# Homo sapiens C11orf30 (Protein EMSY)

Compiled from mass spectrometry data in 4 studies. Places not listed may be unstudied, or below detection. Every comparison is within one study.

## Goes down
day 59 duct-like organoids vs day 13 pancreatic progenitors — pancreatic cells differentiated in vitro from human embryonic stem cell line HUES8 — 1.3× (n=3)

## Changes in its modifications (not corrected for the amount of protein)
K536 acetylation (E9PMC9): KANSL2 knockout vs wild type — human JJN3 multiple myeloma cells — 2× lower (n=4)
S169 and/or S174 phosphorylation (E9PMC9): Salmonella infection (30 min) vs uninfected — human HCT116 cells — 1.5× lower (n=3)
T208 phosphorylation (E9PMC9): thapsigargin (1 h) vs DMSO control — human U2OS cells — 2.7× lower (n=4)